## Protein abundance in Zymomonas mobilis ZM4 growing by nitrogen fixation [1-239 of 1679]

Zymomonas mobilis is an ethanol-producing bacterium that ferments glucose through the Entner-Doudoroff pathway. It can use dinitrogen gas as its only nitrogen source, reducing it to ammonia with a molybdenum nitrogenase encoded by the nif gene cluster. These cultures were grown anaerobically in glucose minimal medium with no added ammonium and sampled in early exponential growth.

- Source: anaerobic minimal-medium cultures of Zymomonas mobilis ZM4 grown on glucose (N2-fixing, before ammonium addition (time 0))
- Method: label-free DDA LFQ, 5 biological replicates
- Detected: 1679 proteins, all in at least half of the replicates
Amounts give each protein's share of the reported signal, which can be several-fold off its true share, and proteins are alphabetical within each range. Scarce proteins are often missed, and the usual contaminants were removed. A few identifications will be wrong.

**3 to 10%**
gene	description
ZMO0152	Pyruvate kinase

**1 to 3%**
gene_name	protein_id	name
adhB	P0DJA2	Alcohol dehydrogenase 2
atpD	Q5NQY9	ATP synthase subunit beta
dnaK	Q5NPS6	Chaperone protein DnaK
edd	P21909	Phosphogluconate dehydratase
eno	P33675	Enolase
fusA	Q5NQ66	Elongation factor G
gap	P09316	Glyceraldehyde-3-phosphate dehydrogenase
groEL	P48220	Chaperonin GroEL
nifH	Q5NLG3	Nitrogenase iron protein
pdc	P06672	Pyruvate decarboxylase
pgk	P09404	Phosphoglycerate kinase
tuf	Q5NQ65	Elongation factor Tu
ZMO0493	ZMO0493	Glutamine synthetase
ZMO1824	ZMO1824	Nitrogenase protein alpha chain
ZMO1825	ZMO1825	Nitrogenase molybdenum-iron protein beta chain

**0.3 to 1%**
symbol	accession	name
atpA	Q5NQZ1	ATP synthase subunit alpha
eda	Q00384	2-dehydro-3-deoxy-phosphogluconate aldolase
fhs	Q5NQC7	Formate--tetrahydrofolate ligase
gfo	Q07982	Glucose--fructose oxidoreductase
glk	P21908	Glucokinase
glyA	Q5NN85	Serine hydroxymethyltransferase
gpmA	P30798	2,3-bisphosphoglycerate-dependent phosphoglycerate mutase
groES	P48229	Co-chaperonin GroES
ilvC	Q9X5F8	Ketol-acid reductoisomerase (NADP(+))
infB	Q5NQ27	Translation initiation factor IF-2
metK	Q5NQV7	S-adenosylmethionine synthase
pgi	P28718	Glucose-6-phosphate isomerase
pnp	Q5NQ32	Polyribonucleotide nucleotidyltransferase
rplA	Q5NPL0	Large ribosomal subunit protein uL1
rplB	Q5NQ61	Large ribosomal subunit protein uL2
rplC	Q5NQ64	Large ribosomal subunit protein uL3
rplD	Q5NQ63	Large ribosomal subunit protein uL4
rplE	Q5NQ53	Large ribosomal subunit protein uL5
rplF	Q5NQ50	Large ribosomal subunit protein uL6
rplI	Q5NN59	Large ribosomal subunit protein bL9
rplJ	Q5NPK9	Large ribosomal subunit protein uL10
rplL	Q5NPK7	Large ribosomal subunit protein bL12
rplQ	Q5NQ39	Large ribosomal subunit protein bL17
rplY	Q5NL76	Large ribosomal subunit protein bL25
rpoB	Q5NPK5	DNA-directed RNA polymerase subunit beta
rpoC	Q5NPK4	DNA-directed RNA polymerase subunit beta'
rpsB	Q9X5E7	Small ribosomal subunit protein uS2
rpsC	Q5NQ59	Small ribosomal subunit protein uS3
rpsD	Q9Z5U7	Small ribosomal subunit protein uS4
rpsE	Q5NQ48	Small ribosomal subunit protein uS5
rpsG	Q5NQ67	Small ribosomal subunit protein uS7
rpsH	Q5NQ51	Small ribosomal subunit protein uS8
tig	Q5NNZ0	Trigger factor
ZMO0279	ZMO0279	Cold-shock DNA-binding domain protein
ZMO0722	ZMO0722	Endothelin-converting enzyme 1
ZMO0883	ZMO0883	
ZMO1000	ZMO1000	
ZMO1109	ZMO1109	Tetratricopeptide repeat protein
ZMO1117	ZMO1117	Glutamate synthase [NADPH] large chain
ZMO1321	ZMO1321	
ZMO1422	ZMO1422	Peptidase M16 domain protein
ZMO1716	ZMO1716	Biopolymer transport protein ExbB
ZMO1776	ZMO1776	Aminopeptidase
ZMO1779	ZMO1779	Antibiotic biosynthesis monooxygenase
ZMO1798	ZMO1798	30S ribosomal protein S1
zwf	P21907	Glucose-6-phosphate 1-dehydrogenase

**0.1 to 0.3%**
gene_or_accession	protein_id	protein_name
ahcY	Q5NR48	Adenosylhomocysteinase
alaS	Q9RNN8	Alanine--tRNA ligase
argG	Q5NNQ0	Argininosuccinate synthase
aspS	Q5NPM1	Aspartate--tRNA(Asp/Asn) ligase
atpG	Q5NQZ0	ATP synthase gamma chain
atpH	Q5NQZ2	ATP synthase subunit delta
clpX	Q5NNY7	ATP-dependent Clp protease ATP-binding subunit ClpX
cysI	Q5NRM2	Sulfite reductase [NADPH] hemoprotein beta-component
frk	Q03417	Fructokinase
gatA	Q5NPF3	Glutamyl-tRNA(Gln) amidotransferase subunit A
gatB	Q5NPF4	Aspartyl/glutamyl-tRNA(Asn/Gln) amidotransferase subunit B
gltX2	Q5NL22	Glutamate--tRNA ligase 2
gnl	Q01578	Gluconolactonase
grpE	Q5NRL4	Protein GrpE
guaA	Q5NN19	GMP synthase [glutamine-hydrolyzing]
hisD	Q9RH05	Histidinol dehydrogenase
ileS	Q5NQQ7	Isoleucine--tRNA ligase
ispG	Q5NR50	4-hydroxy-3-methylbut-2-en-1-yl diphosphate synthase (flavodoxin)
ispH	Q5NP61	4-hydroxy-3-methylbut-2-enyl diphosphate reductase
leuB	Q5NPQ9	3-isopropylmalate dehydrogenase
leuS	Q5NMK1	Leucine--tRNA ligase
pheT	Q5NMC3	Phenylalanine--tRNA ligase beta subunit
proS	P0DJA8	Proline--tRNA ligase
purA	Q5NLU9	Adenylosuccinate synthetase
purC	Q5NNN4	Phosphoribosylaminoimidazole-succinocarboxamide synthase
rplK	Q5NPL1	Large ribosomal subunit protein uL11
rplN	Q5NQ55	Large ribosomal subunit protein uL14
rplO	Q5NQ45	Large ribosomal subunit protein uL15
rplP	Q5NQ58	Large ribosomal subunit protein uL16
rplR	Q5NQ49	Large ribosomal subunit protein uL18
rplS	Q5NNK7	Large ribosomal subunit protein bL19
rplV	Q5NQ60	Large ribosomal subunit protein uL22
rplW	Q5NQ62	Large ribosomal subunit protein uL23
rplX	Q5NQ54	Large ribosomal subunit protein uL24
rpmB	Q9FDL9	Large ribosomal subunit protein bL28
rpmC	Q5NQ57	Large ribosomal subunit protein uL29
rpmD	Q5NQ47	Large ribosomal subunit protein uL30
rpmE	Q5NNE1	Large ribosomal subunit protein bL31
rpmI	Q5NMC0	Large ribosomal subunit protein bL35
rpoA	Q5NQ40	DNA-directed RNA polymerase subunit alpha
rpsF	Q5NN61	Small ribosomal subunit protein bS6
rpsK	Q5NQ41	Small ribosomal subunit protein uS11
rpsM	Q5NQ42	Small ribosomal subunit protein uS13
rpsN	Q5NQ52	Small ribosomal subunit protein uS14
rpsO	Q5NQ31	Small ribosomal subunit protein uS15
rpsP	Q5NNL0	Small ribosomal subunit protein bS16
rpsQ	Q5NQ56	Small ribosomal subunit protein uS17
rpsR	Q5NN60	Small ribosomal subunit protein bS18
rpsT	Q9Z5V0	Small ribosomal subunit protein bS20
sucC	Q5NMF5	Succinate--CoA ligase [ADP-forming] subunit beta
thiC	Q5NR58	Phosphomethylpyrimidine synthase
thiG	Q5NPJ8	Thiazole synthase
thrS	Q5NPH1	Threonine--tRNA ligase
tolB	Q5NR65	Tol-Pal system protein TolB
tsf	Q9X5E8	Elongation factor Ts
valS	Q5NLA8	Valine--tRNA ligase
ZMO0090	ZMO0090	Short-chain dehydrogenase/reductase SDR
ZMO0120	ZMO0120	Dihydroorotate dehydrogenase
ZMO0166	ZMO0166	
ZMO0183	ZMO0183	
ZMO0187	ZMO0187	Phospho-2-dehydro-3-deoxyheptonate aldolase
ZMO0193	ZMO0193	
ZMO0234	ZMO0234	Probable periplasmic serine endoprotease DegP-like
ZMO0244	ZMO0244	Histone family protein DNA-binding protein
ZMO0252	ZMO0252	Major intrinsic protein
ZMO0339	ZMO0339	Phosphomannomutase
ZMO0342	ZMO0342	Aminotransferase
ZMO0405	ZMO0405	ATP-dependent Clp protease, ATP-binding subunit clpA
ZMO0408	ZMO0408	
ZMO0467	ZMO0467	Parvulin-like PPIase
ZMO0474	ZMO0474	
ZMO0483	ZMO0483	Homoserine dehydrogenase
ZMO0485	ZMO0485	Acyl-CoA dehydrogenase domain protein
ZMO0492	ZMO0492	Nitrogen regulatory protein P-II
ZMO0543	ZMO0543	Aconitate hydratase A
ZMO0556	ZMO0556	
ZMO0611	ZMO0611	Flagellar hook protein FlgE
ZMO0662	ZMO0662	Adenylosuccinate lyase
ZMO0671	ZMO0671	
ZMO0676	ZMO0676	
ZMO0724	ZMO0724	
ZMO0740	ZMO0740	CsbD family protein
ZMO0837	ZMO0837	
ZMO0874	ZMO0874	Hopanoid biosynthesis associated radical SAM protein HpnH
ZMO0884	ZMO0884	
ZMO0912	ZMO0912	DUF885 domain-containing protein
ZMO0973	ZMO0973	Hopanoid biosynthesis associated radical SAM protein HpnJ
ZMO0976	ZMO0976	Mutant aldo/keto reductase
ZMO0980	ZMO0980	Beta sliding clamp
ZMO0994	ZMO0994	Late embryogenesis abundant protein
ZMO1010	ZMO1010	Cytoplasmic protein
ZMO1019	ZMO1019	Deoxyhypusine synthase-like protein
ZMO1034	ZMO1034	Calcium-binding EF-hand-containing protein
ZMO1107	ZMO1107	Transcriptional regulator, AsnC family
ZMO1113	ZMO1113	FAD-dependent pyridine nucleotide-disulfide oxidoreductase
ZMO1137	ZMO1137	Phosphoserine phosphatase
ZMO1147	ZMO1147	Outer membrane chaperone Skp (OmpH)
ZMO1222	ZMO1222	3-oxoacyl-[acyl-carrier-protein] reductase
ZMO1223	ZMO1223	Malonyl CoA-acyl carrier protein transacylase
ZMO1309	ZMO1309	
ZMO1344	ZMO1344	Aldo/keto reductase
ZMO1407	ZMO1407	
ZMO1410	ZMO1410	Bacterioferritin
ZMO1412	ZMO1412	Transcriptional regulator, MucR family
ZMO1424	ZMO1424	
ZMO1471	ZMO1471	
ZMO1479	ZMO1479	Electron transfer flavoprotein subunit alpha
ZMO1480	ZMO1480	Electron transfer flavoprotein subunit beta
ZMO1488	ZMO1488	
ZMO1522	ZMO1522	TonB-dependent receptor
ZMO1557	ZMO1557	
ZMO1593	ZMO1593	Peptidase M61 domain protein
ZMO1609	ZMO1609	Uncharacterized protein
ZMO1653	ZMO1653	Aspartokinase
ZMO1692	ZMO1692	Enoyl-[acyl-carrier-protein] reductase [NADH]
ZMO1694	ZMO1694	TonB-dependent receptor
ZMO1715	ZMO1715	Biopolymer transport protein ExbD/TolR
ZMO1717	ZMO1717	TonB family protein
ZMO1721	ZMO1721	Glyoxalase/bleomycin resistance protein/dioxygenase
ZMO1732	ZMO1732	Alkyl hydroperoxide reductase C
ZMO1733	ZMO1733	Transcriptional regulator, LysR family
ZMO1754	ZMO1754	Aldehyde Dehydrogenase
ZMO1757	ZMO1757	Gluconokinase
ZMO1771	ZMO1771	Iron-containing alcohol dehydrogenase
ZMO1780	ZMO1780	Antibiotic biosynthesis monooxygenase
ZMO1812	ZMO1812	
ZMO1817	ZMO1817	FeMo cofactor biosynthesis protein NifB
ZMO1827	ZMO1827	Nitrogenase iron-molybdenum cofactor biosynthesis protein NifN
ZMO1828	ZMO1828	Nitrogen fixation protein NifX
ZMO1891	ZMO1891	Threonine synthase
ZMO1996	ZMO1996	
ZMO2002	ZMO2002	
ZMO2003	ZMO2003	
ZMO2004	ZMO2004	
ZMO2015	ZMO2015	ComF family protein

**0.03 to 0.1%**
gene	protein_name
aroB	3-dehydroquinate synthase
clpP	ATP-dependent Clp protease proteolytic subunit
cysJ	Sulfite reductase [NADPH] flavoprotein alpha-component
dapD	2,3,4,5-tetrahydropyridine-2,6-dicarboxylate N-succinyltransferase
infC	Translation initiation factor IF-3
pdhB	Pyruvate dehydrogenase E1 component subunit beta
rplT	Large ribosomal subunit protein bL20
rplU	Large ribosomal subunit protein bL21
rpoZ	DNA-directed RNA polymerase subunit omega
secA	Protein translocase subunit SecA
ZMO0169	Short-chain dehydrogenase/reductase SDR
ZMO0247	Heat shock protein HslVU, ATPase subunit HslU
ZMO0318	Short-chain dehydrogenase/reductase SDR
ZMO0475	Riboflavin synthase
ZMO0478	Two component transcriptional regulator, winged helix family
ZMO0491	Peptidase M24
ZMO0544	Isocitrate dehydrogenase [NADP]
ZMO0684	CRISPR-associated protein, Csy3 family
ZMO0819	UDP-glucose 6-dehydrogenase
ZMO0844	Sporulation domain protein
ZMO0847	Carbohydrate-selective porin OprB
ZMO0878	
ZMO0905	Periplasmic glucan biosynthesis protein MdoG
ZMO0913	Branched-chain-amino-acid aminotransferase
ZMO1009	SapC family protein
ZMO1075	
ZMO1116	Glutamate synthase, small subunit
ZMO1133	Carbonic anhydrase
ZMO1136	Cytochrome-c peroxidase
ZMO1272	Succinylglutamic semialdehyde dehydrogenase
ZMO1278	3-oxoacyl-[acyl-carrier-protein] synthase 2
ZMO1405	Response regulator receiver protein
ZMO1496	
ZMO1570	Formate acetyltransferase
ZMO1586	Bacterioferritin
ZMO1623	
ZMO1685	D-3-phosphoglycerate dehydrogenase
ZMO1727	Aminotransferase
ZMO1816	Nif-specific regulatory protein
ZMO1818	4Fe-4S ferredoxin iron-sulfur binding domain protein
ZMO1826	Nitrogenase iron-molybdenum cofactor biosynthesis protein NifE
ZMO1829	Nitrogen fixation protein

The molybdenum-iron protein subunits of nitrogenase and the nitrogenase iron protein (NifH) rank among the most abundant proteins, close to the glycolytic and fermentative enzymes that dominate Z. mobilis, such as pyruvate kinase, glyceraldehyde-3-phosphate dehydrogenase, pyruvate decarboxylase and alcohol dehydrogenase 2. Glutamine synthetase, the entry point for fixed ammonia, is also near the top.